ufl-1 – E3 UFM1-protein ligase 1 homolog, Caenorhabditis elegans [Q17750]

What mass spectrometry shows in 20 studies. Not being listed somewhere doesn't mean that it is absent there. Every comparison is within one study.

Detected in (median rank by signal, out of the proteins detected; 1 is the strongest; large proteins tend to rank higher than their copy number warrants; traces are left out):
- L4 larva; no. 680 of 6000 (1 study)
- intestine; no. 1000 of 2100 (1 study)
- young adult; no. 1600 of 5200 (2 studies, 1500 to 1700)
- whole animal; no. 1600 of 5000 (3 studies, 1100 to 1800)
- whole organism; no. 1500 of 3800 (5 studies, 1300 to 2100)
- larva; no. 1500 of 3300 (1 study)
- whole body; no. 2300 of 5200 (6 studies, 1300 to 3300)
- dauer larva; no. 1900 of 3100 (1 study)
- gravid adult; no. 2200 of 3400 (1 study)

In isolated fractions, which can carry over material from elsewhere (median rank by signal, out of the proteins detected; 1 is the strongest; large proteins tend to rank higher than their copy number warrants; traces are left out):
- L4 larva, mitochondria; no. 940 of 5900 (1 study)

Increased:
- tif-1A RNAi vs control RNAi at adult day 12, in whole adult Caenorhabditis elegans worms fed E. coli HT115: 2.3x (n=5)

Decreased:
- day 5 vs day 1 of adulthood, wild type, in whole adult C. elegans worms: 2x (n=4)
- adult day 12 vs adult day 2, both control RNAi, in whole adult Caenorhabditis elegans worms fed E. coli HT115: 2.2x (n=5)
- 200 µg/mL silica nanoparticles vs water mock control, in whole 4-day-old adult Caenorhabditis elegans EG1285 unc-47p::GFP GABAergic reporter worms: 1.6x (n=6)

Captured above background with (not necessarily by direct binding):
- Sip1 pull-down vs pre-immune serum control, at 20 °C, in antiserum co-immunoprecipitations from lysate of mixed-stage Caenorhabditis elegans worms: 4.6x (n=3)
- Hsp16.2 pull-down vs pre-immune serum control, at 20 °C, in antiserum co-immunoprecipitations from lysate of mixed-stage Caenorhabditis elegans worms: 8.3x (n=3)

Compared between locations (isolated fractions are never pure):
- gonad vs intestine, single-worm tissue, in Caenorhabditis elegans: 17x lower (n=6)
- gonad vs intestine, tissue pooled from five worms, in Caenorhabditis elegans: 16x lower (n=4)
- gonad vs intestine, in Caenorhabditis elegans: 28x lower (n=3)